Title: At4g11860, Uncharacterized protein AT4g11860 in Arabidopsis thaliana

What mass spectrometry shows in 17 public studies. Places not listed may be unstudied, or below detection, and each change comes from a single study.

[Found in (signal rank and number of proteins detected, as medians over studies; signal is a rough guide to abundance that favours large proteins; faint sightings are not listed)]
  leaf epidermis: rank 1600 of 3700 (1 study)
  root: rank 2400 of 7600 (3 studies, 2400 to 3600)
  leaf epidermis (Arabidopsis thaliana with Fusarium graminearum): rank 1700 of 3600 (1 study)
  seedling: rank 2500 of 6100 (5 studies, 1100 to 3900)
  mature pollen: rank 2100 of 3700 (1 study)
  cell suspension culture: rank 2600 of 4800 (1 study)
  seed: rank 3500 of 7800 (1 study)
  whole plant: rank 3700 of 8500 (2 studies, 2500 to 5000)

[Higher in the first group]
  Cvi-0 vs Col-0, imbibed seeds, polysomal fraction, in seeds of Arabidopsis thaliana accession Cvi-0 vs seeds of Arabidopsis thaliana accession Col-0: 3.4× (n=3)
  24 h white light vs 0 h (etiolated), in whole seedlings of Arabidopsis thaliana Col-0 grown 3 days in the dark: 1.8× (n=3)
  48 h white light vs 0 h (etiolated), in whole seedlings of Arabidopsis thaliana Col-0 grown 3 days in the dark: 3.9× (n=3)
  96 h white light vs 0 h (etiolated), in whole seedlings of Arabidopsis thaliana Col-0 grown 3 days in the dark: 4.4× (n=3)
  nitrogen starvation vs control with nitrogen, in Arabidopsis thaliana Col-0 plants: 1.8× (n=4)
  carbon starvation vs control with carbon, in atg5 knockout, in Arabidopsis thaliana plants: 2× (n=4)
  nitrogen starvation vs control with nitrogen, in atg5 knockout, in Arabidopsis thaliana plants: 1.7× (n=4)
  carbon starvation vs control with carbon, in atg7 knockout, in Arabidopsis thaliana plants: 1.7× (n=4); this study has 2 more such comparisons

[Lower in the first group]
  var1-1 mutant vs wild type, under cold stress at 12 °C, in whole Arabidopsis thaliana plants: 1.8× (n=3)
  carbon starvation vs control with carbon, in Arabidopsis thaliana Col-0 plants: 2.5× (n=4)